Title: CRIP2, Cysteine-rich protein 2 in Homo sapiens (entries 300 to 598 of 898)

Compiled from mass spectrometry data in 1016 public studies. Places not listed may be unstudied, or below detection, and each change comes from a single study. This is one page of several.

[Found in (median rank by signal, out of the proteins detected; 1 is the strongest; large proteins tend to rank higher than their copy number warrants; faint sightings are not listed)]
pancreatic stellate cells — rank 620 of 1000 (1 study)
exocrine pancreas — rank 1500 of 5800 (2 studies, 1300 to 1700)
HGEK-16 gingival keratinocytes (Homo sapiens with Aggregatibacter aphrophilus with Aggregatibacter actinomycetemcomitans) — rank 1100 of 3300 (1 study)
sural nerve — rank 590 of 920 (1 study)
H1975 cells — rank 1100 of 3000 (1 study)
mammary gland — rank 600 of 950 (1 study)
SGBS preadipocytes — rank 1000 of 2600 (1 study)
HGEK-16 gingival keratinocytes (Homo sapiens with Aggregatibacter aphrophilus) — rank 1100 of 3300 (1 study)
myoblasts (Homo sapiens with Zika virus) — rank 1100 of 3300 (1 study)
breast tumor — rank 1200 of 3700 (8 studies, middle half 900 to 1900)
diffuse intrinsic pontine glioma cells — rank 1100 of 3300 (1 study)
soleus muscle — rank 1400 of 4700 (2 studies, 1100 to 1600)
internal thoracic artery endothelial cells — rank 1100 of 3000 (1 study)
HGEK-16 gingival keratinocytes — rank 1100 of 3100 (1 study)
nasal epithelium ALI culture (Homo sapiens with Severe acute respiratory syndrome coronavirus 2) — rank 1300 of 4300 (1 study)
A375 cells — rank 1500 of 5800 (15 studies, middle half 1300 to 2300)
medulla oblongata — rank 1100 of 2900 (1 study)
HPDE cells — rank 1000 of 2500 (1 study)
breast lobules — rank 610 of 900 (1 study)
HFE145 cells — rank 1000 of 2400 (1 study)
prostate cancer cells — rank 1600 of 5800 (2 studies, 960 to 2200)
cancer-associated fibroblasts — rank 1700 of 6700 (2 studies, 1100 to 2200)
C-28/I2 cells — rank 1300 of 3800 (1 study)
appendix — rank 920 of 2000 (1 study)
mesenchymal stem cells — rank 1500 of 5100 (4 studies, 690 to 3700)
HaCaT cells (Homo sapiens with Human alphaherpesvirus 1) — rank 1600 of 5800 (1 study)
tumor interstitial fluid — rank 990 of 2200 (1 study)
Hs 578T cells — rank 1600 of 5800 (1 study)
pancreatic tumor stroma — rank 920 of 1900 (1 study)
astrocytes (Homo sapiens with Human immunodeficiency virus 1 with Severe acute respiratory syndrome coronavirus 2) — rank 1600 of 5600 (1 study)
AC16 cells (Homo sapiens with Severe acute respiratory syndrome coronavirus 2) — rank 1400 of 4400 (1 study)
SK-N-BE(2) cells (Homo sapiens with Human alphaherpesvirus 3) — rank 1600 of 5600 (1 study)
alveoli — rank 790 of 1400 (1 study)
U2OS cells — rank 1700 of 6400 (11 studies, middle half 1200 to 2200)
EBC-1 cells — rank 1800 of 7100 (1 study)
H1299 cells — rank 1800 of 7300 (3 studies, 1100 to 2000)
A549 cells (Homo sapiens with Severe acute respiratory syndrome coronavirus 2) — rank 1400 of 4100 (4 studies, 1200 to 1800)
MIA PaCa-2 cells — rank 1500 of 5200 (10 studies, middle half 1400 to 2800)
SW48 cells — rank 1300 of 3400 (1 study)
dental pulp stem cells — rank 1400 of 4400 (1 study)
osteosarcoma cells — rank 1800 of 7100 (1 study)
bone marrow stromal cells — rank 1200 of 2800 (2 studies, 260 to 2000)
skeletal muscle myotubes — rank 1300 of 3400 (2 studies, 970 to 1600)
olfactory bulb — rank 1200 of 3000 (2 studies, 730 to 1700)
type 1 skeletal muscle fibers — rank 950 of 1900 (1 study)
skeletal muscle — rank 1100 of 2700 (11 studies, middle half 1000 to 1900)
Ewing sarcoma xenograft tumors (Homo sapiens with Mus musculus) — rank 1600 of 5600 (1 study)
KCNR cells — rank 2100 of 8700 (1 study)
BT-549 cells — rank 1700 of 5900 (4 studies, 880 to 2000)
1321N1 cells — rank 2300 of 11000 (1 study)
mitral valve — rank 960 of 1900 (2 studies, 310 to 1600)
trophectoderm-like cells — rank 2100 of 8600 (1 study)
gastric cancer cell lines — rank 1900 of 7500 (1 study)
glioblastoma — rank 1300 of 3400 (8 studies, middle half 670 to 2100)
medulloblastoma tumor — rank 2000 of 8300 (1 study)
Mast97 cells — rank 2100 of 8700 (1 study)
MRC-5 cells (Homo sapiens with Simian adenovirus Y25 with Severe acute respiratory syndrome coronavirus 2) — rank 1700 of 5900 (1 study)
CD4+CCR6+ T cells — rank 1600 of 5000 (1 study)
lung adenocarcinoma cells — rank 1900 of 7100 (2 studies, 800 to 3100)
pancreatic tumor epithelium — rank 1300 of 3200 (1 study)
prostate tumor orthograft (Homo sapiens with Mus musculus) — rank 1300 of 3000 (1 study)
lymph node perfusate — rank 890 of 1500 (1 study)
neuroepithelial stem cells — rank 1300 of 3200 (1 study)
A549-ACE2 cells (Homo sapiens with Severe acute respiratory syndrome coronavirus 2) — rank 1800 of 5700 (1 study)
colorectal tumor — rank 1500 of 4000 (5 studies, 830 to 2600)
kidney tubular epithelial cells — rank 2200 of 9200 (1 study)
midbrain organoids — rank 1500 of 4400 (2 studies, 380 to 2700)
jejunal mucosa — rank 1900 of 6400 (1 study)
HMC3 cells — rank 2100 of 8100 (2 studies, 2000 to 2200)
synovial membrane — rank 2000 of 7000 (1 study)
WM-266-4 cells — rank 1200 of 2500 (1 study)
HFF-1 cells — rank 2000 of 7200 (2 studies, 1400 to 2600)
A549 cells — rank 1900 of 6200 (27 studies, middle half 1400 to 2900)
SNU-387 cells — rank 1900 of 6300 (2 studies, 830 to 3000)
LS174T cells — rank 1900 of 6000 (1 study)
brainstem — rank 1500 of 4000 (1 study)
kidney tubulointerstitium — rank 2000 of 6800 (1 study)
PNT1A cells — rank 1800 of 5300 (1 study)
HepG2 cells — rank 1900 of 6200 (19 studies, middle half 1600 to 2800)
MCF7 and T47D cells — rank 2100 of 7400 (1 study)
OECM-1 cells — rank 2000 of 6700 (1 study)
MDA-MB-415 cells — rank 1600 of 4000 (1 study)
A549-ACE2 cells (Homo sapiens with Severe acute respiratory syndrome-related coronavirus) — rank 1800 of 5700 (1 study)
renal proximal tubular epithelial cells (Homo sapiens with BK polyomavirus) — rank 2100 of 7500 (1 study)
pheochromocytoma cells — rank 1500 of 3600 (1 study)
glioblastoma stem cells — rank 1400 of 3400 (1 study)
HGEK-16 gingival keratinocytes (Homo sapiens with Aggregatibacter actinomycetemcomitans) — rank 1400 of 3300 (1 study)
liver — rank 1700 of 4700 (20 studies, middle half 1400 to 2100)
small airway — rank 1300 of 2600 (1 study)
iPSC-derived neuronal cells — rank 2200 of 7600 (1 study)
MCF10A cells — rank 1500 of 3400 (9 studies, middle half 1000 to 3100)
LM3 cells — rank 1800 of 5300 (1 study)
renal proximal tubular epithelial cells — rank 2200 of 7500 (1 study)
HepaRG cells — rank 1200 of 2200 (2 studies, 1100 to 1200)
ventricular zone — rank 1300 of 2600 (1 study)
A549-ACE2 cells — rank 1900 of 5700 (1 study)
coronary artery smooth muscle cells — rank 1500 of 3600 (2 studies, 1500 to 1600)
cerebellum — rank 1500 of 3500 (4 studies, 1300 to 1800)
NUGC cells — rank 1200 of 2200 (1 study)
BLM cells — rank 2200 of 7700 (1 study)
placenta — rank 1300 of 2500 (1 study)
A1847 cells — rank 1700 of 4400 (1 study)
MelJuso cells — rank 1500 of 3400 (1 study)
mobilized peripheral blood CD34+ cells — rank 2400 of 8300 (1 study)
trigeminal ganglion — rank 1200 of 2300 (1 study)
OE19 cells — rank 1500 of 3200 (1 study)
pancreatic cancer cells — rank 2200 of 7000 (2 studies, 2200 to 2300)
neural stem cell spheroids — rank 1400 of 2600 (1 study)
sonicate fluid — rank 1400 of 2700 (1 study)
A375R cells — rank 2000 of 5600 (1 study)
ERα-CALUX cells — rank 1800 of 4700 (1 study)
HFE cells — rank 1100 of 1700 (1 study)
iPSC-derived endothelial cells — rank 2200 of 6700 (1 study)
MKL-1 cells (Homo sapiens with Merkel cell polyomavirus) — rank 1700 of 3900 (1 study)
type 2 skeletal muscle fibers — rank 1200 of 1900 (1 study)
SW620 cells — rank 2400 of 7900 (1 study)
WPMY-1 cells — rank 1500 of 3100 (1 study)
testis — rank 2100 of 5700 (1 study)
HPAF-II cells — rank 1400 of 2700 (3 studies, 470 to 2500)
hTERT RPE-1 cells — rank 2300 of 7100 (3 studies, 1900 to 3800)
transplanted colon organoids — rank 1900 of 4700 (1 study)
RD cells (Homo sapiens with Enterovirus A71) — rank 1400 of 2600 (1 study)
pancreatic cancer cell lines — rank 1700 of 3500 (1 study)
uterine fluid — rank 1400 of 2400 (1 study)
nasal mucosa — rank 1800 of 4000 (1 study)
leukemic stem/progenitor cells — rank 2500 of 7800 (1 study)
TIG-3 cells — rank 2300 of 6700 (1 study)
hepatocytes — rank 1800 of 4100 (5 studies, 1700 to 3400)
MDA-MB-231 cells — rank 1800 of 4100 (18 studies, middle half 1400 to 2400)
QH cells — rank 1700 of 3500 (1 study)
H4 neuroglioma cells — rank 1700 of 3500 (1 study)
HK-2 cells — rank 1900 of 4600 (2 studies, 1300 to 2600)
A549-hACE2 cells — rank 2400 of 6700 (1 study)
retina — rank 1900 of 4100 (2 studies, 1400 to 2400)
HEK293A cells — rank 1900 of 4400 (1 study)
dentate gyrus — rank 2000 of 4900 (1 study)
CD3+ T cells — rank 1600 of 3100 (1 study)
LUHMES cells — rank 2000 of 4700 (2 studies, 1600 to 2500)
A549-hACE2 cells (Homo sapiens with Severe acute respiratory syndrome coronavirus 2) — rank 2400 of 6700 (1 study)
Tig120 fibroblasts — rank 1700 of 3500 (1 study)
Huh7 cells — rank 2600 of 7700 (6 studies, 1500 to 6400)
NCI-H1975 cells — rank 2200 of 5500 (2 studies, 1900 to 2500)
B cells — rank 2100 of 4900 (2 studies, 1900 to 2200)
choroid plexus organoids — rank 2400 of 6300 (1 study)
IMR-32 cells — rank 1700 of 3200 (1 study)
IGROV1 cells — rank 2200 of 5200 (1 study)
ascending colon — rank 1400 of 2300 (1 study)
A431/CCKBR cells — rank 1800 of 3500 (1 study)
hepatocyte spheroids — rank 1700 of 3200 (3 studies, 1100 to 2000)
SaOS-2 cells — rank 2600 of 7000 (1 study)
urine — rank 1500 of 2300 (2 studies, 1400 to 1600)
RH36 cells — rank 2000 of 4300 (1 study)
JHOC-5 cells — rank 2600 of 6900 (2 studies, 2300 to 2900)
primary hepatocytes — rank 2300 of 5400 (2 studies, 2200 to 2400)
CHME3 cells — rank 1900 of 3800 (1 study)
intracellular in epithelial cells (Pseudomonas aeruginosa with Homo sapiens) — rank 2000 of 4200 (1 study)
OKF6/TERT1 cells — rank 2000 of 4100 (1 study)
RCC4 cells — rank 2500 of 6300 (1 study)
amniotic fluid cells — rank 1700 of 2700 (1 study)
PeTa cells — rank 1900 of 3700 (1 study)
pancreatic duct-like organoids — rank 2300 of 5200 (2 studies, 1800 to 2800)
HepAD38 cells — rank 2100 of 4400 (1 study)
organotypic epidermis — rank 2700 of 6700 (1 study)
AGS cells — rank 2400 of 5300 (3 studies, 1800 to 2500)
Caki-1 cells — rank 1600 of 2300 (2 studies, 820 to 2300)
Calu-3 cells — rank 2800 of 7400 (2 studies, 1800 to 3800)
BEAS-2B cells — rank 2300 of 5100 (2 studies, 470 to 4200)
craniopharyngioma — rank 2000 of 3600 (1 study)
HSMM-C3 cells — rank 2100 of 4100 (1 study)
Calu-3 cells (Homo sapiens with Severe acute respiratory syndrome coronavirus 2) — rank 2800 of 7400 (3 studies, 1600 to 3000)
peripheral blood mononuclear cells — rank 2600 of 6300 (2 studies, 2600 to 2700)
dermal microvascular endothelial cells — rank 2700 of 6700 (2 studies, 2200 to 3200)
CHLA-266 cells — rank 1800 of 2700 (1 study)
HFFF2 cells (Homo sapiens with Human betaherpesvirus 5) — rank 2800 of 6800 (1 study)
NT2-D1 cells — rank 2400 of 5000 (1 study)
SK-MEL-28 cells — rank 3500 of 11000 (1 study)
conventional CD4+ T cells — rank 1900 of 3000 (1 study)
foreskin fibroblasts — rank 2900 of 7200 (1 study)
gingival fibroblasts (Homo sapiens with Human alphaherpesvirus 1) — rank 2500 of 5200 (1 study)
NCI-H2030 cells — rank 2800 of 6500 (2 studies)
chronic lymphocytic leukemia cells — rank 1900 of 3000 (1 study)
PC-3 and PC-3M cells — rank 1800 of 2600 (1 study)
GAMG cells — rank 2900 of 7000 (2 studies, 2600 to 3300)
cholangiocytes — rank 3000 of 7500 (1 study)
SK-MEL-147 cells — rank 3200 of 8000 (1 study)
neural stem cells — rank 3300 of 8400 (2 studies, 2400 to 4200)
skin organoid epidermis — rank 3000 of 7100 (1 study)
kidney tubules — rank 2500 of 5000 (1 study)
placenta barrier model — rank 3000 of 7000 (1 study)
RERF-LC-KJ cells — rank 2100 of 3300 (1 study)
epidermis of skin equivalent — rank 2200 of 3700 (1 study)
A2780 cells — rank 2800 of 6100 (4 studies, 1400 to 3500)
tumor pericytes — rank 2700 of 5600 (1 study)
SCC-25 cells — rank 2100 of 3300 (1 study)
BT-20 cells — rank 2900 of 6000 (2 studies, 1200 to 4500)
RPE1 cells — rank 2300 of 3800 (2 studies, 2100 to 2400)
UPMM3 cells — rank 2100 of 3200 (1 study)
JSQ-3 cells — rank 2100 of 3300 (1 study)
stem cell-derived islets — rank 2600 of 4700 (1 study)
cultured cancer cells — rank 3400 of 8300 (1 study)
Hep3B2.1-7 cells — rank 3000 of 6600 (1 study)
NCI-H292 cells — rank 2900 of 6000 (1 study)
Capan-2 cells — rank 2600 of 4900 (1 study)
differentiated neurons — rank 2200 of 3200 (1 study)
HLE-B3 cells — rank 2600 of 4600 (1 study)
fibroblasts (Homo sapiens with human cytomegalovirus) — rank 3100 of 6600 (1 study)
brown adipocytes — rank 2100 of 3100 (1 study)
SK-MEL-239 cells — rank 2600 of 4700 (1 study)
NCI-H838 cells — rank 2200 of 3100 (1 study)
colorectal adenoma — rank 2800 of 5200 (2 studies, 2200 to 3400)
HCT116 cells — rank 2600 of 4500 (24 studies, middle half 2100 to 3400)
HEK293 cells — rank 3500 of 8200 (7 studies, 2300 to 5000)
induced regulatory T cells — rank 2300 of 3500 (1 study)
3D bone model — rank 2300 of 3300 (1 study)
HSB-2 cells — rank 2300 of 3300 (1 study)
colon cancer cells — rank 3100 of 6100 (1 study)
SW480 cells — rank 3600 of 7900 (3 studies, 1500 to 5700)
HEL cells — rank 3000 of 5500 (1 study)
NCI-H1568 cells — rank 3400 of 7200 (1 study)
HCCLM3 cells — rank 3100 of 5800 (1 study)
sperm — rank 2900 of 5000 (4 studies, 1900 to 5000)
THP-1 cells (Homo sapiens with Semliki Forest virus) — rank 2900 of 4900 (1 study)
proximal tubular epithelial cells — rank 3300 of 6400 (1 study)
AC16 cells — rank 3300 of 6500 (2 studies, 2500 to 4100)
DKFZ-BT40 cells — rank 3100 of 5600 (1 study)
SK-MEL-2 cells — rank 3800 of 8000 (1 study)
embryoid bodies — rank 3600 of 7200 (1 study)
A431 cells — rank 3300 of 6200 (2 studies, 1300 to 5300)
LNCaP AI cells — rank 3500 of 6700 (1 study)
PEO1 cells — rank 3300 of 6300 (1 study)
THP-1 cells — rank 3300 of 6200 (3 studies, 2800 to 4300)
MDA-MB-468 cells — rank 3100 of 5400 (4 studies, 1100 to 4200)
iPSC-derived retinal pigment epithelium — rank 3700 of 7600 (1 study)
rectal cancer — rank 2700 of 4000 (1 study)
retinal pigment epithelium — rank 3600 of 7100 (1 study)
SUM159PT cells — rank 3400 of 6000 (4 studies, 2700 to 5000)
cultured adipocytes — rank 3400 of 6000 (1 study)
A549 cells (Homo sapiens with Simian adenovirus Y25 with Severe acute respiratory syndrome coronavirus 2) — rank 3500 of 6400 (1 study)
differentiated neural progenitor cells — rank 3400 of 5900 (1 study)
A549 cells (Homo sapiens with Human adenovirus C serotype 5) — rank 3300 of 5600 (1 study)
cancer cell lines — rank 3600 of 6600 (1 study)
bladder cancer cell lines — rank 3100 of 4900 (1 study)
OV231 cells — rank 3900 of 7200 (1 study)
urothelial cells — rank 4100 of 7500 (1 study)
HFFF-TERT fibroblasts (Homo sapiens with Human betaherpesvirus 5) — rank 4000 of 7000 (2 studies, 3600 to 4300)
RKO cells — rank 4100 of 7300 (2 studies, 3700 to 4400)
LP-1 cells — rank 4300 of 8100 (1 study)
OV81.2 cells — rank 4000 of 7200 (1 study)
HFFF2 cells — rank 3900 of 6700 (1 study)
colon organoids — rank 4000 of 6800 (1 study)
HEK293T cells — rank 4100 of 7300 (6 studies, 2800 to 5000)
urothelial cells (Homo sapiens with BK polyomavirus) — rank 4200 of 7500 (1 study)
naive T cells — rank 3600 of 5400 (1 study)
WM239A cells — rank 4300 of 7200 (1 study)
mesangial cells — rank 4200 of 6800 (1 study)
Caco-2 cells — rank 4400 of 7400 (1 study)
QBI-293 cells — rank 4300 of 7000 (1 study)
LNCaP cells — rank 4300 of 6700 (3 studies, 3800 to 5400)
embryonic stem cells — rank 5000 of 9000 (1 study)
HAP1 cells — rank 4500 of 7200 (3 studies, 3600 to 4600)
Caco-2 cells (Homo sapiens with Severe acute respiratory syndrome coronavirus 2) — rank 4600 of 7400 (1 study)
SNU-C5 cells (Homo sapiens with Escherichia coli) — rank 5100 of 9100 (1 study)
AML cells — rank 4100 of 6000 (1 study)
induced pluripotent stem cells — rank 4800 of 8000 (4 studies, 1500 to 5200)
H441 cells — rank 4700 of 7600 (1 study)
SNU-C5 cells — rank 4800 of 8000 (1 study)
VL-17A cells — rank 4300 of 6100 (1 study)
colon goblet cells — rank 4700 of 6800 (1 study)
mammary xenograft tumor (Homo sapiens with Mus musculus) — rank 5200 of 8100 (1 study)
OPM-2 cells — rank 5300 of 8100 (1 study)
ARPE-19 cells — rank 5500 of 8300 (1 study)

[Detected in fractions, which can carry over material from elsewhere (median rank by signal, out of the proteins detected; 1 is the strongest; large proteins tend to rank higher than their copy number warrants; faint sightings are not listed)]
aorta, heparin cation exchange peak — rank 65 of 1900 (1 study)
brain, extracellular matrix — rank 64 of 1200 (1 study)
aorta, whole extract — rank 110 of 1200 (1 study)
aorta, anion exchange early peak — rank 110 of 1200 (1 study)
HUVEC, extracellular vesicles (Homo sapiens with Zika virus) — rank 85 of 660 (1 study)
aorta, anion exchange late peak — rank 120 of 1200 (1 study)
iPSC-derived motor neurons, synaptosomes — rank 220 of 3300 (1 study)
cerebral cortex, synaptosomes — rank 120 of 840 (1 study)
myotubes, culture medium — rank 240 of 2500 (1 study)
fibroblasts, mitochondria-enriched membranes — rank 280 of 3100 (1 study)
NLF cells, plasma membrane — rank 340 of 4300 (1 study)
NCI-H358 tumoroids, extracellular matrix extract — rank 270 of 2500 (1 study)
iPSC-derived cardiomyocytes, culture medium — rank 220 of 1500 (1 study)
hippocampus, extracellular vesicles — rank 170 of 870 (1 study)
umbilical vein endothelial cells, mitochondria (Homo sapiens with Acinetobacter baumannii) — rank 290 of 2600 (1 study)
T-47D cells, extracellular vesicles — rank 160 of 690 (1 study)
SK-N-BE(2)-C cells, plasma membrane — rank 450 of 4900 (1 study)
pancreatic stellate cells, cell surface — rank 270 of 1800 (1 study)
frontal cortex, sarkosyl-insoluble fraction — rank 300 of 2100 (1 study)
caudate nucleus, extracellular vesicles — rank 200 of 840 (1 study)
iPSC-derived astrocytes, extracellular vesicles — rank 430 of 3600 (1 study)
H3255 cells, culture medium — rank 220 of 840 (1 study)
engineered vascular tissue, ECM-enriched extract (guanidine) — rank 680 of 7800 (1 study)
NBL-S cells, plasma membrane — rank 560 of 4800 (1 study)
ascites, extracellular vesicles — rank 330 of 1500 (1 study)
virions (Human betaherpesvirus 5 with Homo sapiens) — rank 360 of 1800 (1 study)
iPSC-derived astrocytes, extracellular vesicles (Homo sapiens with JC polyomavirus) — rank 510 of 3600 (1 study)
substantia nigra, neuromelanin granules — rank 360 of 1800 (1 study)